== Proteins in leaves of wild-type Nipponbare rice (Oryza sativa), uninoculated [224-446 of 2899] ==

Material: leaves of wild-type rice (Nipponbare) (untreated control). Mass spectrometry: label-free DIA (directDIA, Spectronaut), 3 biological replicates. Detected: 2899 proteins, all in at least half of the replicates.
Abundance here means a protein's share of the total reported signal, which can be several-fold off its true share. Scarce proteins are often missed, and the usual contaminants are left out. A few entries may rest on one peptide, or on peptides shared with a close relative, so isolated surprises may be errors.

Rank,Symbol,Protein,Abundance (%),Found in
224,LOC_Os03g04590,"60S ribosomal protein L23, putative, expressed",0.056,3/3
225,LOC_Os03g34040,"Ribosomal protein S5 containing protein, expressed",0.056,3/3
226,LOC_Os11g13850,Os11g0242400 protein,0.056,3/3
227,EXPA2,Expansin-A2,0.056,3/3
228,LOC_Os12g07110,4-coumarate--CoA ligase,0.056,3/3
229,RPL5,Large ribosomal subunit protein uL5c,0.055,3/3
230,LOC_Os12g37260,Lipoxygenase,0.055,3/3
231,PRXIIF,"Peroxiredoxin-2F, mitochondrial",0.055,3/3
232,CARB,"Carbamoyl phosphate synthase arginine-specific large chain, chloroplastic",0.054,3/3
233,LOC_Os10g38580,Glutathione S-transferase,0.054,3/3
234,ISPH,"4-hydroxy-3-methylbut-2-enyl diphosphate reductase, chloroplastic",0.054,3/3
235,OEP24,"Outer envelope pore protein 24, chloroplastic",0.054,3/3
236,LOC_Os03g38950,Expressed protein,0.054,3/3
237,Os01g0760600,"Aspartate aminotransferase, cytoplasmic",0.054,3/3
238,Os03g0784700,"Ferredoxin--NADP reductase, root isozyme, chloroplastic",0.054,3/3
239,PDS,"15-cis-phytoene desaturase, chloroplastic/chromoplastic",0.053,3/3
240,HXK6,Hexokinase-6,0.053,3/3
241,PURA2,"Adenylosuccinate synthetase 2, chloroplastic",0.053,3/3
242,SG12,Large ribosomal subunit protein uL16y,0.052,3/3
243,Os08g0327400,"Enoyl-[acyl-carrier-protein] reductase [NADH] 1, chloroplastic",0.052,3/3
244,LOC_Os03g09020,Os03g0189600 protein,0.052,3/3
245,PIP2-2,Probable aquaporin PIP2-2,0.051,3/3
246,LOC_Os12g33080,"2-oxoglutarate/malate translocator, chloroplast, putative, expressed",0.051,3/3
247,Os03g0827700,"DEAD-box ATP-dependent RNA helicase 3, chloroplastic",0.051,3/3
248,TUBB4,Tubulin beta-4 chain,0.05,3/3
249,G6PGH1,"6-phosphogluconate dehydrogenase, decarboxylating 1",0.05,3/3
250,RPS16A,Small ribosomal subunit protein uS9,0.05,3/3
251,Os08g0536000,"Pyruvate dehydrogenase E1 component subunit beta-1, mitochondrial",0.05,3/3
252,Os01g0962400,Ubiquitin-fold modifier 1,0.049,3/3
253,HDH,"Histidinol dehydrogenase, chloroplastic",0.049,3/3
254,Os06g0167600,Proteasome subunit alpha type-4-2,0.049,3/3
255,LOC_Os03g40180,Ribosomal protein L15,0.049,3/3
256,ZEP,"Zeaxanthin epoxidase, chloroplastic",0.048,3/3
257,GME-2,"GDP-mannose 3,5-epimerase 2",0.048,3/3
258,LOC_Os12g07220,Expressed protein,0.048,3/3
259,CLPC1,"Chaperone protein ClpC1, chloroplastic",0.048,3/3
260,ROMT-17,Tricin synthase 2,0.047,3/3
261,Os12g0628600,Thaumatin-like protein,0.047,3/3
262,LOC_Os03g21560,Os03g0333400 protein,0.047,3/3
263,FBA1,"Fructose-bisphosphate aldolase 1, cytoplasmic",0.047,3/3
264,LOC_Os03g05280,Os03g0146000 protein,0.047,3/3
265,LOC_Os03g06200,Phosphoserine aminotransferase,0.046,3/3
266,HEMB,"Delta-aminolevulinic acid dehydratase, chloroplastic",0.046,3/3
267,DVR,"Divinyl chlorophyllide a 8-vinyl-reductase, chloroplastic",0.045,3/3
268,LOC_Os10g11140,"phosphoglucomutase (alpha-D-glucose-1,6-bisphosphate-dependent)",0.045,3/3
269,CHS1,Chalcone synthase 1,0.045,3/3
270,Os02g0218200,Aminopeptidase M1-A,0.045,3/3
271,Os07g0201100,Coatomer subunit gamma-2,0.045,3/3
272,LOC_Os03g45320,3-isopropylmalate dehydrogenase,0.045,3/3
273,LOC_Os11g05050,"Stem-specific protein TSJT1, putative, expressed",0.044,3/3
274,LOC_Os03g63410,Elongation factor Tu,0.044,3/3
275,COPT5.1,Copper transporter 5.1,0.043,3/3
276,PAG1,Proteasome subunit alpha type-3,0.043,3/3
277,LOC_Os03g60530,"Ras-related protein ARA-3, putative, expressed",0.043,3/3
278,PSB28,"Photosystem II reaction center PSB28 protein, chloroplastic",0.043,3/3
279,TUBA1,Tubulin alpha-1 chain,0.043,3/3
280,Os03g0733400,Zinc finger BED domain-containing protein RICESLEEPER 2,0.043,3/3
281,PAP2,"Probable plastid-lipid-associated protein 2, chloroplastic",0.042,3/3
282,Os06g0196300,"Peroxiredoxin Q, chloroplastic",0.042,3/3
283,IPP,Soluble inorganic pyrophosphatase,0.042,3/3
284,PAA1,Proteasome subunit alpha type-6,0.042,3/3
285,LOC_Os10g32550,"Chaperonin CPN60-1, mitochondrial, putative, expressed",0.042,3/3
286,PAE1,Proteasome subunit alpha type-5,0.042,3/3
287,Os06g0486800,"Formate dehydrogenase 1, mitochondrial",0.042,3/3
288,RPS26,Small ribosomal subunit protein eS26,0.042,3/3
289,LOC_Os11g02440,Chalcone-flavonone isomerase family protein,0.042,3/3
290,LOC_Os03g53270,"Stem-specific protein TSJT1, putative, expressed",0.042,3/3
291,ACLA-3,ATP-citrate synthase alpha chain protein 3,0.041,3/3
292,LOC_Os10g32400,"PsbP family protein, expressed",0.041,3/3
293,LOC_Os03g11410,mitochondrial processing peptidase,0.041,3/3
294,FAH,Fumarylacetoacetase,0.041,3/3
295,DPE2,4-alpha-glucanotransferase DPE2,0.041,3/3
296,Os03g0279400,"Arginine biosynthesis bifunctional protein ArgJ, chloroplastic",0.04,3/3
297,LOC_Os03g60820,"Sugar transporter family protein, putative, expressed",0.04,3/3
298,AGPL2,"Glucose-1-phosphate adenylyltransferase large subunit 2, cytosolic",0.04,3/3
299,SODA,"Superoxide dismutase [Mn], mitochondrial",0.04,3/3
300,Os02g0815500,Alcohol dehydrogenase class-3,0.04,3/3
301,LOC_Os03g18580,40S ribosomal protein S7,0.04,3/3
302,LOC_Os10g31950,acetyl-CoA C-acyltransferase,0.04,3/3
303,Os05g0155601,Importin subunit alpha-1b,0.04,3/3
304,LOC_Os03g36750,"HAD-superfamily hydrolase, subfamily IA, variant 3 containing protein, expressed",0.04,3/3
305,CYCLOPS,Protein CYCLOPS,0.04,3/3
306,TUBB7,Tubulin beta-7 chain,0.039,3/3
307,PAO,"Pheophorbide a oxygenase, chloroplastic",0.039,3/3
308,TRXH,Thioredoxin H1,0.039,3/3
309,Os10g0493600,Alpha-galactosidase,0.039,3/3
310,RCS3,Cysteine synthase,0.039,3/3
311,LOC_Os11g01154,enoyl-[acyl-carrier-protein] reductase,0.039,3/3
312,ENO1,Enolase,0.039,3/3
313,LOC_Os03g62630,Os03g0843400 protein,0.039,3/3
314,LOC_Os03g58050,"40S ribosomal protein S18, putative, expressed",0.039,3/3
315,LOC_Os11g13880,Expressed protein,0.038,3/3
316,SPP,"Stromal processing peptidase, chloroplastic",0.038,3/3
317,LOC_Os10g38980,Expressed protein,0.038,2/3
318,TIP1-2,Probable aquaporin TIP1-2,0.037,3/3
319,SODCC2,Superoxide dismutase [Cu-Zn] 2,0.037,3/3
320,Os06g0245800,"Alanine--tRNA ligase, chloroplastic/mitochondrial",0.037,3/3
321,TBP1,26S proteasome regulatory subunit 6A homolog,0.037,3/3
322,LOC_Os03g24020,Large ribosomal subunit protein uL6c,0.037,3/3
323,LOC_Os10g25130,Alanine aminotransferase 2,0.037,3/3
324,LOC_Os03g62510,"FAD dependent oxidoreductase family protein, expressed",0.037,3/3
325,AP25,Aspartyl protease 25,0.037,3/3
326,SPS1,Probable sucrose-phosphate synthase 1,0.036,3/3
327,LOC_Os03g18510,"Eukaryotic translation initiation factor 2 alpha subunit family protein, expressed",0.036,3/3
328,LOC_Os03g11570,Os03g0214600 protein,0.036,3/3
329,LOC_Os10g42299,"Mitochondrial carnitine/acylcarnitine carrier, putative, expressed",0.036,3/3
330,GEP,"Probable glutamyl endopeptidase, chloroplastic",0.036,3/3
331,LOC_Os10g22520,"Cellulase containing protein, expressed",0.036,3/3
332,Os12g0183300,"3'(2'),5'-bisphosphate nucleotidase",0.036,3/3
333,Os03g0700700,Probable linoleate 9S-lipoxygenase 4,0.036,3/3
334,LOC_Os12g18900,cysteine desulfurase,0.036,3/3
335,Os06g0665900,"Thioredoxin O, mitochondrial",0.035,3/3
336,AGPL1,"Glucose-1-phosphate adenylyltransferase large subunit 1, chloroplastic/amyloplastic",0.035,3/3
337,AMI1,Amidase 1,0.035,3/3
338,LOC_Os03g12020,"50S ribosomal protein L15, chloroplast, putative, expressed",0.034,3/3
339,Os06g0571400,Elongation factor 1-gamma 3,0.034,3/3
340,NSF,Vesicle-fusing ATPase,0.034,3/3
341,LOC_Os12g43440,Os12g0630100 protein,0.034,3/3
342,Os11g0484000,Probable bifunctional methylthioribulose-1-phosphate dehydratase/enolase-phosphatase E1,0.034,3/3
343,GATA,"Glutamyl-tRNA(Gln) amidotransferase subunit A, chloroplastic/mitochondrial",0.034,3/3
344,LOC_Os03g20630,"14 kDa zinc-binding protein, putative, expressed",0.034,3/3
345,PPDK1,"Pyruvate, phosphate dikinase 1, chloroplastic",0.034,3/3
346,LOC_Os10g39150,Expressed protein,0.034,3/3
347,Os03g0693900/Os03g0694000,Germin-like protein 3-5,0.034,3/3
348,LOC_Os11g48080,pyridoxal 5'-phosphate synthase (glutamine hydrolyzing),0.034,3/3
349,LOC_Os12g13320,argininosuccinate synthase,0.033,3/3
350,GATB,"Glutamyl-tRNA(Gln) amidotransferase subunit B, chloroplastic/mitochondrial",0.033,3/3
351,60SP0,Large ribosomal subunit protein uL10,0.033,3/3
352,SPP2,Sucrose-phosphatase 2,0.033,3/3
353,LOC_Os03g61800,"Glycoside hydrolase family 28 protein, putative, expressed",0.033,3/3
354,Os01g0552300,Probable protein phosphatase 2C 5,0.033,3/3
355,GRXC6,Glutaredoxin-C6,0.033,3/3
356,LOC_Os10g10244,Alanine--tRNA ligase,0.033,3/3
357,Os03g0586800,Lysine--tRNA ligase,0.033,3/3
358,ROMT-15,Tricin synthase 1,0.033,3/3
359,MDAR2,"Monodehydroascorbate reductase 2, peroxisomal",0.033,3/3
360,LOC_Os10g26400,"Oxidoreductase, putative, expressed",0.033,3/3
361,LOC_Os12g33610,Phenylalanine ammonia-lyase,0.033,3/3
362,GF14F,14-3-3-like protein GF14-F,0.033,3/3
363,LOC_Os11g07670,Dirigent protein,0.033,3/3
364,AIP1/AIP2,DEAD-box ATP-dependent RNA helicase 56,0.032,3/3
365,LOC_Os12g01530,Ferritin,0.032,3/3
366,RPT1A/RPT1B,26S proteasome regulatory subunit 7A,0.032,3/3
367,LOC_Os10g23120,NAD(P)H-hydrate epimerase,0.032,3/3
368,LOC_Os10g11260,Os10g0190000 protein,0.032,3/3
369,RPN2,Dolichyl-diphosphooligosaccharide--protein glycosyltransferase subunit 2,0.032,3/3
370,LOC_Os03g48180,Os03g0687000 protein,0.032,3/3
371,ARG1,"Arginase 1, mitochondrial",0.032,3/3
372,SAM1,S-adenosylmethionine synthase 1,0.032,3/3
373,GAPC3,"Glyceraldehyde-3-phosphate dehydrogenase 3, cytosolic",0.032,3/3
374,LOC_Os12g22030,Serine hydroxymethyltransferase,0.032,3/3
375,LOC_Os10g41410,Nucleoside diphosphate kinase,0.032,3/3
376,THI1,"Thiamine thiazole synthase, chloroplastic",0.031,3/3
377,LOC_Os03g47610,Os03g0679700 protein,0.031,3/3
378,Os02g0778400,UMP-CMP kinase 4,0.031,3/3
379,DAHPS2,"Phospho-2-dehydro-3-deoxyheptonate aldolase 2, chloroplastic",0.031,3/3
380,Os07g0570700,"Ribosome-recycling factor, chloroplastic",0.031,3/3
381,RPS19A,Small ribosomal subunit protein eS19,0.031,3/3
382,LOC_Os12g41500,Sulfurtransferase,0.031,3/3
383,SPS4,Probable sucrose-phosphate synthase 4,0.031,3/3
384,ISPE,"4-diphosphocytidyl-2-C-methyl-D-erythritol kinase, chloroplastic",0.031,3/3
385,Os08g0109300,"Probable adenylate kinase 2, chloroplastic",0.031,3/3
386,LOC_Os03g03670,Expressed protein,0.031,3/3
387,RCS1,Cysteine synthase,0.031,3/3
388,LOC_Os12g38490,"GRAS family transcription factor containing protein, expressed",0.031,3/3
389,LOC_Os03g04750,"60S ribosomal protein L21, putative, expressed",0.03,3/3
390,PAF1,Proteasome subunit alpha type-1,0.03,3/3
391,LOC_Os12g14070,70 kDa heat shock protein,0.03,3/3
392,LOC_Os03g15050,phosphoenolpyruvate carboxykinase (ATP),0.03,3/3
393,LOC_Os11g07922,Os11g0181700 protein,0.03,3/3
394,LOC_Os03g29180,Ubiquinone biosynthesis protein,0.03,3/3
395,CBP1,Serine carboxypeptidase 1,0.03,3/3
396,UBC5B,Ubiquitin-conjugating enzyme E2 5B,0.03,3/3
397,LOC_Os03g02690,"Dihydrodipicolinate reductase, C-terminus family protein, expressed",0.03,3/3
398,DXR,"1-deoxy-D-xylulose 5-phosphate reductoisomerase, chloroplastic",0.03,3/3
399,PLD2,Phospholipase D alpha 2,0.03,3/3
400,CLPB2,"Chaperone protein ClpB2, chloroplastic",0.03,3/3
401,LOC_Os10g41930,"Haloacid dehalogenase-like hydrolase family protein, putative, expressed",0.03,3/3
402,CYL1,Cyclase-like protein 1,0.03,3/3
403,MSRB5,Peptide methionine sulfoxide reductase B5,0.029,3/3
404,Os07g0577700,"Succinate--CoA ligase [ADP-forming] subunit alpha, mitochondrial",0.029,3/3
405,LOC_Os12g34890,Acyl carrier protein,0.029,3/3
406,CAD8A,Probable cinnamyl alcohol dehydrogenase 8A,0.029,3/3
407,RPN10,26S proteasome non-ATPase regulatory subunit 4 homolog,0.029,3/3
408,LOC_Os03g60620,"Heat shock cognate 70 kDa protein 2, putative, expressed",0.029,3/3
409,LOC_Os03g17600,Os03g0284600 protein,0.029,3/3
410,MFP,Peroxisomal fatty acid beta-oxidation multifunctional protein,0.029,3/3
411,RPL18,Large ribosomal subunit protein uL18c,0.029,3/3
412,LOC_Os11g21990,Expressed protein,0.029,3/3
413,Os06g0143900,Coatomer subunit beta'-1,0.029,3/3
414,LOC_Os11g48040,"Mitochondrial carrier protein, expressed",0.029,3/3
415,Os04g0338000,Probable aldo-keto reductase 2,0.029,3/3
416,VLN5,Villin-5,0.029,3/3
417,APY3,Probable apyrase 3,0.029,3/3
418,RAP,Aspartic proteinase,0.029,3/3
419,LOC_Os12g36810,"Glycoside hydrolase family 28 protein, putative, expressed",0.029,3/3
420,LOC_Os03g20300,Glucose-6-phosphate 1-dehydrogenase,0.029,3/3
421,Os10g0415600,Acylamino-acid-releasing enzyme 1,0.029,3/3
422,LOC_Os11g34770,"Maf-like protein, expressed",0.028,3/3
423,LOC_Os12g25710,proline--tRNA ligase,0.028,3/3
424,ARP4,Actin-related protein 4,0.028,3/3
425,SPS2,Probable sucrose-phosphate synthase 2,0.028,3/3
426,LOC_Os11g24560,Protein transport protein SEC23,0.028,3/3
427,DCD1,"D-cysteine desulfhydrase 1, mitochondrial",0.028,3/3
428,LOC_Os03g56840,Obg-like ATPase 1,0.028,3/3
429,ASMT2,Acetylserotonin O-methyltransferase 2,0.028,3/3
430,HXK5,Hexokinase-5,0.028,3/3
431,LOC_Os12g10784,3-deoxy-8-phosphooctulonate synthase,0.027,3/3
432,TCTP,Translationally-controlled tumor protein homolog,0.027,3/3
433,CHI,Chalcone--flavanone isomerase,0.027,3/3
434,VDAC5,Mitochondrial outer membrane protein porin 5,0.027,3/3
435,GSH1-1/GSH1-2,"Glutamate--cysteine ligase A, chloroplastic",0.027,3/3
436,LOC_Os03g55150,Eukaryotic translation initiation factor 5A,0.027,3/3
437,ALS1,"Acetolactate synthase 1, chloroplastic",0.027,3/3
438,LYSA,"Probable diaminopimelate decarboxylase, chloroplastic",0.027,3/3
439,LOC_Os03g01190,Probable quinone oxidoreductase,0.027,3/3
440,LOC_Os03g06740,Glutathione reductase,0.027,3/3
441,LOC_Os12g18110,Cystinosin homolog,0.027,3/3
442,PURA1,"Adenylosuccinate synthetase 1, chloroplastic",0.027,3/3
443,Os04g0656100,Plasma membrane ATPase,0.027,3/3
444,LOC_Os03g04250,glutathione transferase,0.027,3/3
445,LOC_Os12g40560,"FLK, putative, expressed",0.027,3/3
446,Os03g0711400,Coatomer subunit alpha-1,0.027,3/3